Title: WAS/WASL-interacting family protein (At1g55160) in Arabidopsis thaliana

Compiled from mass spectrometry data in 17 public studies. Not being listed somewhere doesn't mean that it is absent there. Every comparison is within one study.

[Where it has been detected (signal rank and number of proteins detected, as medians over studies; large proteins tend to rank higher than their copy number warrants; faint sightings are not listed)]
seed | no. 1700 of 7800 (1 study)
leaf | no. 1400 of 2900 (6 studies, 630 to 2000)
whole plant | no. 2200 of 4600 (3 studies, 1700 to 3600)
seedling | no. 2200 of 4700 (5 studies, 1900 to 2600)

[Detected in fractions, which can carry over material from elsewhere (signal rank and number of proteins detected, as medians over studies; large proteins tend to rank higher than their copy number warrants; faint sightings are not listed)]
seed, polysomes | no. 280 of 5300 (1 study)
leaf, thylakoid membranes | no. 580 of 2000 (1 study)
chloroplasts | no. 850 of 3700 (1 study)